# mira (LD02989p), Drosophila melanogaster

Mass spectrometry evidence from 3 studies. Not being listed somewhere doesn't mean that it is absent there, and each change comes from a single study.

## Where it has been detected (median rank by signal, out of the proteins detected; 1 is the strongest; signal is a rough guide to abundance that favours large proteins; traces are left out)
  flight muscle	no. 740 of 2200 (1 study)
  embryo	no. 930 of 1600 (1 study)

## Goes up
  salm knockdown vs wild type — indirect flight muscles of adult Drosophila melanogaster — 1.9-fold (n=2)

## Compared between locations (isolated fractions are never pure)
  jump muscle vs flight muscle — Drosophila melanogaster — 1.5-fold higher (n=2)